## Peptidyl-prolyl cis-trans isomerase C (ppiC) in Escherichia coli

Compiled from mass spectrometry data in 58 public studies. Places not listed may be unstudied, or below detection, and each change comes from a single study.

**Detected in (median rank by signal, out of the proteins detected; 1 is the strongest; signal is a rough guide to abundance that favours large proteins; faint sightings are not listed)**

cultured cells (Escherichia coli with Eggerthella lenta)  no. 190 of 1300 (1 study)
cultured cells (Escherichia coli with Escherichia virus T7)  no. 500 of 2700 (1 study)
cultured cells (Escherichia coli with Escherichia phage hildybeyeler)  no. 650 of 2400 (1 study)
cultured cells  no. 660 of 1800 (49 studies, middle half 450 to 810)
biofilm  no. 990 of 2100 (2 studies, 830 to 1200)
cultured cells (Escherichia coli with Piromyces finnis)  no. 1000 of 1600 (1 study)

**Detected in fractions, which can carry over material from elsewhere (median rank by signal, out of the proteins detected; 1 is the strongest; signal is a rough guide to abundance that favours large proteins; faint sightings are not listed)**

cultured cells, insoluble fraction  no. 340 of 1600 (2 studies, 230 to 440)

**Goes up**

Escherichia coli K-12 cells; norvaline added vs no addition, editing-deficient IleRS with clpB deletion: 1.9-fold (n=4)
Escherichia coli K-12 cells growing in LB; 90 min outgrowth vs stationary phase (0 min): 2.1-fold (n=2)
OOPS interphase (protein-RNA adducts) from UV-cross-linked Escherichia coli K-12 DH5α cells grown in M9LB medium; exponential phase vs lag phase: 2-fold (n=3)
OOPS interphase (protein-RNA adducts) from UV-cross-linked Escherichia coli K-12 DH5α cells grown in M9LB medium; early stationary phase vs exponential phase: 1.4-fold (n=3)
Escherichia coli K-12 MG1655 cultures; 5x rnpA49 amplification vs rnpA49 parent, both at 30 C: 1.5-fold (n=2)
Escherichia coli K-12 MG1655 cultures; 5x rnpA49 amplification vs rnpA49 parent, both at 40 C: 1.6-fold (n=2)
Escherichia coli BW25113 cells grown anaerobically in LB with nitrate; tusA deletion vs wild type: 1.7-fold (n=3)
Escherichia coli ATCC 25922 cells grown in LB to early stationary phase; corramycin (0.125x MIC) vs DMSO: 1.9-fold (n=4)
Escherichia coli cells grown in M9 minimal medium; glucose plus casamino acids vs glucose only, strain LY177: 1.5-fold (n=3)

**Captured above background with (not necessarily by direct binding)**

avidin pull-downs from Escherichia coli K12 cells; XP probe pull-down vs DMSO without probe: 2.7-fold (n=4)